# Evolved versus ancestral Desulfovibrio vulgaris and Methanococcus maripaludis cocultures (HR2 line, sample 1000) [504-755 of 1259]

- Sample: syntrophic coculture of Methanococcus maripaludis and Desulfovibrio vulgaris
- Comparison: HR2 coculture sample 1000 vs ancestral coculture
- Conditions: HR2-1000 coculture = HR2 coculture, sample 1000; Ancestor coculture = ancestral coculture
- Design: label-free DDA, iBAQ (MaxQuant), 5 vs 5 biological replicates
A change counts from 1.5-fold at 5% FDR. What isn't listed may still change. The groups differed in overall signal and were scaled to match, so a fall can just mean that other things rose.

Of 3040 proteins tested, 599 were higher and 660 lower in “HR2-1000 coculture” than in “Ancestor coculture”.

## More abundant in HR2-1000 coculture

| gene | name | organism | fold |
| --- | --- | --- | --- |
| DVU_1990 | Lipoprotein | Nitratidesulfovibrio vulgaris | 2.8× |
| DVU_1869 | Methyl-accepting chemotaxis protein | Nitratidesulfovibrio vulgaris | 2.8× |
| DVU_2225 | Acetyl-coenzyme A carboxylase carboxyl transferase subunits beta/alpha | Nitratidesulfovibrio vulgaris | 2.8× |
| DVU_2203 | Endoribonuclease, L-PSP family | Nitratidesulfovibrio vulgaris | 2.8× |
| DVU_0975 | Uncharacterized protein | Nitratidesulfovibrio vulgaris | 2.8× |
| DVU_2636 | HlyD_D23 domain-containing protein | Nitratidesulfovibrio vulgaris | 2.7× |
| prmA | Ribosomal protein L11 methyltransferase | Nitratidesulfovibrio vulgaris | 2.7× |
| sodB | Superoxide dismutase | Nitratidesulfovibrio vulgaris | 2.7× |
| DVU_0300 | Radical SAM domain protein | Nitratidesulfovibrio vulgaris | 2.7× |
| MMP0293 | Fructose-bisphosphate aldolase | Methanococcus maripaludis | 2.7× |
| DVU_1181 | Response regulator | Nitratidesulfovibrio vulgaris | 2.7× |
| glnH | Glutamine ABC transporter, periplasmic glutamine-binding protein | Nitratidesulfovibrio vulgaris | 2.7× |
| DVU_3119 | AMP-binding enzyme family protein | Nitratidesulfovibrio vulgaris | 2.7× |
| DVU_2223 | Uncharacterized protein | Nitratidesulfovibrio vulgaris | 2.7× |
| fliM | Flagellar motor switch protein FliM | Nitratidesulfovibrio vulgaris | 2.7× |
| ndk | Nucleoside diphosphate kinase | Nitratidesulfovibrio vulgaris | 2.7× |
| DVU_1447 | CgeB family protein | Nitratidesulfovibrio vulgaris | 2.7× |
| DVU_0949 | Conserved domain protein | Nitratidesulfovibrio vulgaris | 2.7× |
| MMP1134 | Type A flavoprotein | Methanococcus maripaludis | 2.7× |
| uvrB | UvrABC system protein B | Nitratidesulfovibrio vulgaris | 2.7× |
| DVU_2226 | Acetyl-CoA carboxylase, biotin carboxylase, putative | Nitratidesulfovibrio vulgaris | 2.6× |
| DVU_2224 | Biotin attachment protein | Nitratidesulfovibrio vulgaris | 2.6× |
| wecC | UDP-N-acetyl-D-mannosamine dehydrogenase | Methanococcus maripaludis | 2.6× |
| nspC | Carboxynorspermidine/carboxyspermidine decarboxylase | Nitratidesulfovibrio vulgaris | 2.6× |
| DVU_0827 | Glycolate oxidase, subunit GlcD, putative | Nitratidesulfovibrio vulgaris | 2.6× |
| MMP1645 | Isopentenyl phosphate kinase | Methanococcus maripaludis | 2.6× |
| cysE | Serine O-acetyltransferase | Nitratidesulfovibrio vulgaris | 2.6× |
| DVU_0045 | Flagellar protein | Nitratidesulfovibrio vulgaris | 2.6× |
| trpD | Anthranilate phosphoribosyltransferase | Nitratidesulfovibrio vulgaris | 2.6× |
| speA | Arginine decarboxylase | Nitratidesulfovibrio vulgaris | 2.6× |
| DVU_1241 | Cupin_2 domain-containing protein | Nitratidesulfovibrio vulgaris | 2.6× |
| tpX | Thiol peroxidase | Nitratidesulfovibrio vulgaris | 2.6× |
| hsp60 | Chaperonin GroEL (Thermosome, HSP60 family) | Methanococcus maripaludis | 2.6× |
| porB | Pyruvate ferredoxin oxidoreductase, beta subunit | Nitratidesulfovibrio vulgaris | 2.6× |
| DVU_2933 | Response regulator/sensory box/HDIG domain protein | Nitratidesulfovibrio vulgaris | 2.5× |
| DVU_1568 | Ferritin | Nitratidesulfovibrio vulgaris | 2.5× |
| tolB | Tol-Pal system protein TolB | Nitratidesulfovibrio vulgaris | 2.5× |
| DVU_2995 | Glycosyl transferase, group 1 family protein | Nitratidesulfovibrio vulgaris | 2.5× |
| atpC | V-type ATP synthase subunit C | Methanococcus maripaludis | 2.5× |
| DVU_0465 | Anthranilate synthase, component I | Nitratidesulfovibrio vulgaris | 2.5× |
| DVU_1582 | Lipoprotein | Nitratidesulfovibrio vulgaris | 2.5× |
| hupD | Hydrogenase expression/formation protein HupD | Nitratidesulfovibrio vulgaris | 2.5× |
| DVU_2583 | Lipoprotein, putative | Nitratidesulfovibrio vulgaris | 2.5× |
| DVU_2966 | Response regulator | Nitratidesulfovibrio vulgaris | 2.5× |
| smc1 | Chromosome partition protein Smc | Methanococcus maripaludis | 2.5× |
| miaA | tRNA dimethylallyltransferase | Nitratidesulfovibrio vulgaris | 2.5× |
| MMP0716 | Acetohydroxyacid synthase small subunit Related | Methanococcus maripaludis | 2.5× |
| DVU_2547 | Transcriptional regulator, putative | Nitratidesulfovibrio vulgaris | 2.5× |
| DVU_1427 | Response regulator | Nitratidesulfovibrio vulgaris | 2.5× |
| DVU_1686 | Replication-associated recombination protein A | Nitratidesulfovibrio vulgaris | 2.5× |
| typA | 50S ribosomal subunit assembly factor BipA | Nitratidesulfovibrio vulgaris | 2.5× |
| atpE | A-type ATP synthase subunit E | Methanococcus maripaludis | 2.4× |
| MMP0285 | Phosphoesterase, RecJ-like:TrkA-N:Phosphoesterase, DHHA1 | Methanococcus maripaludis | 2.4× |
| MMP0176 | CDC48 cell division cycle protein family member | Methanococcus maripaludis | 2.4× |
| DVU_2673 | Anaerobic glycerol-3-phosphate dehydrogenase, subunit A, truncation | Nitratidesulfovibrio vulgaris | 2.4× |
| DVU_2544 | Iron-sulfur cluster-binding protein | Nitratidesulfovibrio vulgaris | 2.4× |
| hup-2 | DNA-binding protein HU | Nitratidesulfovibrio vulgaris | 2.4× |
| DVU_0547 | High-affinity branched chain amino acid ABC transporter, periplasmic branched chain amino acid-binding protein | Nitratidesulfovibrio vulgaris | 2.4× |
| trpA | Tryptophan synthase alpha chain | Nitratidesulfovibrio vulgaris | 2.4× |
| hdrB1 | H(2)/formate:CoB-CoM heterodisulfide,ferredoxin reductase subunit B1 | Methanococcus maripaludis | 2.4× |
| DVU_0923 | Endoribonuclease, L-PSP family | Nitratidesulfovibrio vulgaris | 2.4× |
| DVU_1034 | Uncharacterized protein | Nitratidesulfovibrio vulgaris | 2.4× |
| DVU_0744 | Sigma-54 dependent transcriptional regulator/response regulator | Nitratidesulfovibrio vulgaris | 2.4× |
| DVU_2769 | Nickel transport complex, NikM subunit, transmembrane | Nitratidesulfovibrio vulgaris | 2.4× |
| DVU_2674 | Fumarate reductase iron-sulfur subunit | Nitratidesulfovibrio vulgaris | 2.3× |
| DVU_1912 | t(6)A37 threonylcarbamoyladenosine biosynthesis protein TsaE | Nitratidesulfovibrio vulgaris | 2.3× |
| cheB1 | Protein-glutamate methylesterase/protein-glutamine glutaminase 1 | Nitratidesulfovibrio vulgaris | 2.3× |
| DVU_3042 | Lipoprotein, putative | Nitratidesulfovibrio vulgaris | 2.3× |
| DVU_0998 | Heptosyltransferase family protein | Nitratidesulfovibrio vulgaris | 2.3× |
| DVU_0655 | PHP domain protein | Nitratidesulfovibrio vulgaris | 2.3× |
| proC | Pyrroline-5-carboxylate reductase | Nitratidesulfovibrio vulgaris | 2.3× |
| mtrB | Tetrahydromethanopterin S-methyltransferase subunit B | Methanococcus maripaludis | 2.3× |
| atpF | A-type ATP synthase subunit F | Methanococcus maripaludis | 2.3× |
| DVU_2788 | Transcriptional regulator, ArsR family | Nitratidesulfovibrio vulgaris | 2.3× |
| DVU_2212 | MPT synthase subunit 2 | Nitratidesulfovibrio vulgaris | 2.3× |
| trpB-2 | Tryptophan synthase beta chain | Nitratidesulfovibrio vulgaris | 2.3× |
| DVU_1881 | PhoH family protein | Nitratidesulfovibrio vulgaris | 2.3× |
| buk | Probable butyrate kinase | Nitratidesulfovibrio vulgaris | 2.3× |
| DVU_0249 | Phosphonate ABC transporter, periplasmic phosphonate-binding protein | Nitratidesulfovibrio vulgaris | 2.3× |
| pyrC | Dihydroorotase | Nitratidesulfovibrio vulgaris | 2.3× |
| DVU_3111 | Transcriptional regulator, Crp/Fnr family | Nitratidesulfovibrio vulgaris | 2.3× |
| tag | DNA-3-methyladenine glycosylase I | Nitratidesulfovibrio vulgaris | 2.3× |
| atpI | V-type ATP synthase subunit I | Methanococcus maripaludis | 2.3× |
| DVU_0743 | Histidine kinase | Nitratidesulfovibrio vulgaris | 2.3× |
| MMP0327 | AMP phosphorylase | Methanococcus maripaludis | 2.3× |
| atpH | A1A0 ATPase, subunit H | Methanococcus maripaludis | 2.3× |
| ilvN-1 | Acetolactate synthase | Nitratidesulfovibrio vulgaris | 2.3× |
| MMP1165 | Haloacid dehalogenase/epoxide hydrolase:ATPase, E1-E2 type:Heavy metal transport/detoxification protein | Methanococcus maripaludis | 2.3× |
| DVU_2590 | Sensory box protein | Nitratidesulfovibrio vulgaris | 2.3× |
| fabH | Beta-ketoacyl-[acyl-carrier-protein] synthase III | Nitratidesulfovibrio vulgaris | 2.3× |
| cmk | Cytidylate kinase | Methanococcus maripaludis | 2.3× |
| MMP1036 | Band 7 protein:Stomatin | Methanococcus maripaludis | 2.2× |
| fruD | Coenzyme F420-reducing hydrogenase delta subunit | Methanococcus maripaludis | 2.2× |
| DVU_2619 | DUF3298 domain-containing protein | Nitratidesulfovibrio vulgaris | 2.2× |
| DVU_2471 | Oxidoreductase, selenocysteine-containing | Nitratidesulfovibrio vulgaris | 2.2× |
| trpB-1 | Tryptophan synthase beta chain | Nitratidesulfovibrio vulgaris | 2.2× |
| MMP1239 | NAD_synthase domain-containing protein | Methanococcus maripaludis | 2.2× |
| thiC | Thiamine biosynthesis protein ThiC | Nitratidesulfovibrio vulgaris | 2.2× |
| DVU_3379 | Vitamin B12-dependent ribonucleotide reductase | Nitratidesulfovibrio vulgaris | 2.2× |
| MMP0048 | Uncharacterized protein | Methanococcus maripaludis | 2.2× |
| glnN | Glutamine synthetase, type III | Nitratidesulfovibrio vulgaris | 2.2× |
| rps27ae | Small ribosomal subunit protein eS31 | Methanococcus maripaludis | 2.2× |
| MMP0622 | ADP-ribosylglycohydrolase (DraG) homolog | Methanococcus maripaludis | 2.2× |
| DVU_0309 | Transcriptional regulator, LysR family | Nitratidesulfovibrio vulgaris | 2.2× |
| DVU_1465 | CgeB family protein | Nitratidesulfovibrio vulgaris | 2.2× |
| folC | Folylpolyglutamate synthase | Nitratidesulfovibrio vulgaris | 2.2× |
| DVU_0011 | TRAP transporter solute receptor DctP | Nitratidesulfovibrio vulgaris | 2.2× |
| MMP1586 | Conserved hypothetical archaeal protein | Methanococcus maripaludis | 2.2× |
| ahbD | AdoMet-dependent heme synthase | Nitratidesulfovibrio vulgaris | 2.2× |
| murA | UDP-N-acetylglucosamine 1-carboxyvinyltransferase | Nitratidesulfovibrio vulgaris | 2.2× |
| cofH1 | 5-amino-6-(D-ribitylamino)uracil--L-tyrosine 4-hydroxyphenyl transferase 1 | Methanococcus maripaludis | 2.2× |
| DVU_1109 | ATPase domain protein | Nitratidesulfovibrio vulgaris | 2.2× |
| fmdC | Formylmethanofuran dehydrogenase | Methanococcus maripaludis | 2.2× |
| DVU_1531 | Methyltransferase, putative | Nitratidesulfovibrio vulgaris | 2.1× |
| DVU_1520 | Uncharacterized protein | Nitratidesulfovibrio vulgaris | 2.1× |
| DVU_2820 | Amidohydrolase family protein | Nitratidesulfovibrio vulgaris | 2.1× |
| DVU_3355 | SPFH domain/Band 7 family protein | Nitratidesulfovibrio vulgaris | 2.1× |
| MMP0020 | Putative nickel-responsive regulator | Methanococcus maripaludis | 2.1× |
| pcm | Protein-L-isoaspartate O-methyltransferase | Methanococcus maripaludis | 2.1× |
| DVU_0040 | Uncharacterized protein | Nitratidesulfovibrio vulgaris | 2.1× |
| DVU_2620 | Dienelactone hydrolase | Nitratidesulfovibrio vulgaris | 2.1× |
| DVU_0601 | Phenylacetic acid degradation protein PaaI | Nitratidesulfovibrio vulgaris | 2.1× |
| hmcA | High-molecular-weight cytochrome c | Nitratidesulfovibrio vulgaris | 2.1× |
| MMP1021 | Uncharacterized protein | Methanococcus maripaludis | 2.1× |
| DVU_2085 | Snf2 family protein | Nitratidesulfovibrio vulgaris | 2.1× |
| acpS | Holo-[acyl-carrier-protein] synthase | Nitratidesulfovibrio vulgaris | 2.1× |

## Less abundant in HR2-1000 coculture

| gene | protein name | matched species | fold |
| --- | --- | --- | --- |
| DVU_2570 | GGDEF domain/HAMP domain protein | Nitratidesulfovibrio vulgaris | 3× |
| rpl5 | Large ribosomal subunit protein uL5 | Methanococcus maripaludis | 3× |
| rpl30 | Large ribosomal subunit protein uL30 | Methanococcus maripaludis | 3× |
| DVU_0624 | Cytochrome c nitrite reductase subunit NrfH | Nitratidesulfovibrio vulgaris | 3× |
| pyrK | Probable dihydroorotate dehydrogenase B (NAD(+)), electron transfer subunit | Methanococcus maripaludis | 2.9× |
| alr | Alanine racemase | Methanococcus maripaludis | 2.9× |
| vhuB | Polyferredoxin, associated with F420-non-reducing hydrogenase | Methanococcus maripaludis | 2.9× |
| rnfG | Ion-translocating oxidoreductase complex subunit G | Nitratidesulfovibrio vulgaris | 2.9× |
| DVU_2489 | Late competence development protein ComFB | Nitratidesulfovibrio vulgaris | 2.9× |
| MMP1595 | ATP/GTP-binding site motif A (P-loop):PUA domain:Queuine/other tRNA-ribosyltransferase:Uncharacterized domain 2 | Methanococcus maripaludis | 2.9× |
| truB | Probable tRNA pseudouridine synthase B | Methanococcus maripaludis | 2.9× |
| MMP0072 | Conserved archaeal protein | Methanococcus maripaludis | 2.9× |
| DVU_3058 | Histidine kinase | Nitratidesulfovibrio vulgaris | 2.9× |
| dys | Probable deoxyhypusine synthase | Methanococcus maripaludis | 2.9× |
| pspA | Phage shock protein A | Nitratidesulfovibrio vulgaris | 2.9× |
| MMP0370 | Uncharacterized protein | Methanococcus maripaludis | 2.8× |
| MMP0129 | POLIIIAc domain-containing protein | Methanococcus maripaludis | 2.8× |
| sppA | Signal peptide peptidase SppA, 36K type | Nitratidesulfovibrio vulgaris | 2.8× |
| MMP0755 | ATP/GTP-binding site motif A (P-loop) | Methanococcus maripaludis | 2.8× |
| thiE-1 | Thiamine-phosphate synthase | Nitratidesulfovibrio vulgaris | 2.8× |
| glnD | Bifunctional uridylyltransferase/uridylyl-removing enzyme | Nitratidesulfovibrio vulgaris | 2.8× |
| MMP0262 | Uncharacterized protein | Methanococcus maripaludis | 2.8× |
| dnaB | DNA polymerase | Methanococcus maripaludis | 2.8× |
| DVU_1404 | Radical SAM domain protein | Nitratidesulfovibrio vulgaris | 2.8× |
| MMP1499 | Conserved hypothetical archaeal protein | Methanococcus maripaludis | 2.8× |
| MMP1487 | Lactaldehyde dehydrogenase | Methanococcus maripaludis | 2.8× |
| DVU_1366 | Lipoprotein, putative | Nitratidesulfovibrio vulgaris | 2.8× |
| MMP1014 | Elp3 domain-containing protein | Methanococcus maripaludis | 2.8× |
| DVU_1964 | Transcriptional regulator, rrf2 protein, putative | Nitratidesulfovibrio vulgaris | 2.8× |
| DVUA0005 | Universal stress protein family | Nitratidesulfovibrio vulgaris | 2.8× |
| hemC | Probable porphobilinogen deaminase | Methanococcus maripaludis | 2.7× |
| MMP0638 | Inhibitor_I42 domain-containing protein | Methanococcus maripaludis | 2.7× |
| MMP0704 | Iron-sulfur cluster carrier protein | Methanococcus maripaludis | 2.7× |
| MMP1525 | Modulator of DNA gyrase | Methanococcus maripaludis | 2.7× |
| DVU_2975 | Hydrolase, putative | Nitratidesulfovibrio vulgaris | 2.7× |
| rpl44e | 50S ribosomal protein L44e | Methanococcus maripaludis | 2.7× |
| DVU_3123 | HD domain protein | Nitratidesulfovibrio vulgaris | 2.7× |
| ilvB | Acetolactate synthase | Methanococcus maripaludis | 2.7× |
| fsxA | FxsA protein | Nitratidesulfovibrio vulgaris | 2.7× |
| rpl32e | Large ribosomal subunit protein eL32 | Methanococcus maripaludis | 2.7× |
| lysS | Lysine--tRNA ligase | Methanococcus maripaludis | 2.7× |
| MMP1069 | Basic helix-loop-helix dimerization domain bHLH:Peptidase U7:Signal peptide peptidase, SppA 36 kDa type | Methanococcus maripaludis | 2.7× |
| ribC | Riboflavin synthase | Methanococcus maripaludis | 2.7× |
| MMP0155 | CRM domain-containing protein | Methanococcus maripaludis | 2.7× |
| rpl23 | Large ribosomal subunit protein uL23 | Methanococcus maripaludis | 2.7× |
| DVU_0294 | Glycosyl transferase, group 2 family protein | Nitratidesulfovibrio vulgaris | 2.6× |
| MMP1425 | tRNA (cytidine(56)-2'-O)-methyltransferase | Methanococcus maripaludis | 2.6× |
| adkA | Adenylate kinase | Methanococcus maripaludis | 2.6× |
| rpiA | Ribose-5-phosphate isomerase A | Methanococcus maripaludis | 2.6× |
| DVU_2108 | MTH1175-like domain family protein | Nitratidesulfovibrio vulgaris | 2.6× |
| dnaN | Beta sliding clamp | Nitratidesulfovibrio vulgaris | 2.6× |
| MMP1531 | Methanogenesis marker protein 2 | Methanococcus maripaludis | 2.6× |
| rplK | Large ribosomal subunit protein uL11 | Nitratidesulfovibrio vulgaris | 2.6× |
| DVU_3097 | Outer membrane efflux protein | Nitratidesulfovibrio vulgaris | 2.6× |
| DVU_2405 | Alcohol dehydrogenase, iron-containing | Nitratidesulfovibrio vulgaris | 2.6× |
| hemB | Delta-aminolevulinic acid dehydratase | Methanococcus maripaludis | 2.6× |
| DVU_1803 | Glycosyl transferase, group 1 family protein | Nitratidesulfovibrio vulgaris | 2.6× |
| fwdB | Tungsten-containing formylmethanofuran dehydrogenase 2 subunit B | Methanococcus maripaludis | 2.6× |
| proS | Proline--tRNA ligase | Methanococcus maripaludis | 2.6× |
| dut | dUTP diphosphatase | Methanococcus maripaludis | 2.6× |
| valS | Valine--tRNA ligase | Methanococcus maripaludis | 2.6× |
| rpl29 | Large ribosomal subunit protein uL29 | Methanococcus maripaludis | 2.6× |
| DVU_3026 | L-lactate permease | Nitratidesulfovibrio vulgaris | 2.6× |
| DVU_0125 | HlyD_D23 domain-containing protein | Nitratidesulfovibrio vulgaris | 2.6× |
| rps13 | Small ribosomal subunit protein uS13 | Methanococcus maripaludis | 2.6× |
| MMP0596 | RNA 2-O-methyl modification protein (NOP5/NOP56) | Methanococcus maripaludis | 2.6× |
| fwdD | Tungsten containing formylmethanofuran dehydrogenase, subunit D | Methanococcus maripaludis | 2.6× |
| rpl18e | Large ribosomal subunit protein eL18 | Methanococcus maripaludis | 2.6× |
| MMP1494 | DUF366 family protein | Methanococcus maripaludis | 2.6× |
| MMP0429 | DUF211 domain-containing protein | Methanococcus maripaludis | 2.5× |
| DVU_1692 | Pancreas/duodenum homeobox protein 1 | Nitratidesulfovibrio vulgaris | 2.5× |
| DVU_2744 | High-affinity branched-chain amino acid ABC transporter, perisplasmic amino acid binding protein | Nitratidesulfovibrio vulgaris | 2.5× |
| MMP1495 | Radical SAM core domain-containing protein | Methanococcus maripaludis | 2.5× |
| iciA | Chromosome initiation inhibitor | Nitratidesulfovibrio vulgaris | 2.5× |
| DVU_0491 | HDIG domain protein | Nitratidesulfovibrio vulgaris | 2.5× |
| DVU_0420 | Uncharacterized protein | Nitratidesulfovibrio vulgaris | 2.5× |
| cofG | 7,8-didemethyl-8-hydroxy-5-deazariboflavin synthase | Methanococcus maripaludis | 2.5× |
| argF | Ornithine carbamoyltransferase | Methanococcus maripaludis | 2.5× |
| ribB | 3,4-dihydroxy-2-butanone 4-phosphate synthase | Nitratidesulfovibrio vulgaris | 2.5× |
| MMP0479 | Uncharacterized protein | Methanococcus maripaludis | 2.5× |
| rtcB | tRNA-splicing ligase RtcB | Methanococcus maripaludis | 2.5× |
| MMP1148 | Putative snRNP Sm-like protein | Methanococcus maripaludis | 2.5× |
| DVU_2970 | Acetyltransferase, GNAT family | Nitratidesulfovibrio vulgaris | 2.5× |
| lipA | Lipoyl synthase | Nitratidesulfovibrio vulgaris | 2.5× |
| MMP0030 | DNA replication protein MCM family putative | Methanococcus maripaludis | 2.5× |
| DVU_0033 | Isochorismatase family protein | Nitratidesulfovibrio vulgaris | 2.5× |
| hypA2 | Hydrogenase maturation factor HypA 2 | Nitratidesulfovibrio vulgaris | 2.5× |
| DVU_2470 | Membrane protein, putaive | Nitratidesulfovibrio vulgaris | 2.5× |
| rpsP | Small ribosomal subunit protein bS16 | Nitratidesulfovibrio vulgaris | 2.5× |
| DVU_3214 | Phosphoenolpyruvate synthase | Nitratidesulfovibrio vulgaris | 2.5× |
| cofD | 2-phospho-L-lactate transferase | Methanococcus maripaludis | 2.5× |
| rpl11 | Large ribosomal subunit protein uL11 | Methanococcus maripaludis | 2.5× |
| hypF | Carbamoyltransferase HypF | Nitratidesulfovibrio vulgaris | 2.5× |
| MMP0881 | Uncharacterized protein | Methanococcus maripaludis | 2.5× |
| rpl18 | Large ribosomal subunit protein uL18 | Methanococcus maripaludis | 2.4× |
| rpo10 | DNA-directed RNA polymerase subunit Rpo10 | Methanococcus maripaludis | 2.4× |
| mltG | Endolytic murein transglycosylase | Nitratidesulfovibrio vulgaris | 2.4× |
| argD | Acetylornithine aminotransferase | Methanococcus maripaludis | 2.4× |
| MMP0505 | DUF364 domain-containing protein | Methanococcus maripaludis | 2.4× |
| DVU_2885 | Alcohol dehydrogenase, iron-containing | Nitratidesulfovibrio vulgaris | 2.4× |
| MMP0464 | Uncharacterized protein | Methanococcus maripaludis | 2.4× |
| rpl7ae | Large ribosomal subunit protein eL8 | Methanococcus maripaludis | 2.4× |
| DVU_0176 | Glycerophosphoryl diester phosphodiesterase family protein | Nitratidesulfovibrio vulgaris | 2.4× |
| zraS | Histidine kinase | Nitratidesulfovibrio vulgaris | 2.4× |
| aroA | 3-phosphoshikimate 1-carboxyvinyltransferase | Methanococcus maripaludis | 2.4× |
| spt5 | Transcription elongation factor Spt5 | Methanococcus maripaludis | 2.4× |
| map | Methionine aminopeptidase | Methanococcus maripaludis | 2.4× |
| MMP0010 | Conserved hypothetical Archael protein | Methanococcus maripaludis | 2.4× |
| DVU_1408 | Uncharacterized protein | Nitratidesulfovibrio vulgaris | 2.4× |
| DVU_0478 | Ser/Thr protein phosphatase family | Nitratidesulfovibrio vulgaris | 2.4× |
| MMP0567 | Acyl-CoA thioester hydrolase | Methanococcus maripaludis | 2.3× |
| ehaM | Energy-converting hydrogenase A subunit M | Methanococcus maripaludis | 2.3× |
| gyrB | DNA gyrase subunit B | Nitratidesulfovibrio vulgaris | 2.3× |
| DVU_2945 | Conserved domain protein | Nitratidesulfovibrio vulgaris | 2.3× |
| MMP0593 | Walker type ATPase | Methanococcus maripaludis | 2.3× |
| hysB | Cytochrome-c3 hydrogenase | Nitratidesulfovibrio vulgaris | 2.3× |
| rpmA | Large ribosomal subunit protein bL27 | Nitratidesulfovibrio vulgaris | 2.3× |
| korB | 2-oxoglutarate oxidoreductase beta subunit | Methanococcus maripaludis | 2.3× |
| pyrE | Orotate phosphoribosyltransferase | Methanococcus maripaludis | 2.3× |
| MMP0992 | Conserved hypothetical archaeal protein | Methanococcus maripaludis | 2.3× |
| DVU_0172 | Iron-sulfur cluster-binding protein | Nitratidesulfovibrio vulgaris | 2.3× |
| vhuD | F420-non-reducing hydrogenase vhu iron-sulfur subunit D | Methanococcus maripaludis | 2.3× |
| DVU_3381 | Transcriptional regulatory protein zraR | Nitratidesulfovibrio vulgaris | 2.3× |
| acs | Acetyl-CoA synthetase | Nitratidesulfovibrio vulgaris | 2.3× |
| DVU_3364 | DUF116 domain-containing protein | Nitratidesulfovibrio vulgaris | 2.3× |
| moaA | Probable GTP 3',8-cyclase | Methanococcus maripaludis | 2.3× |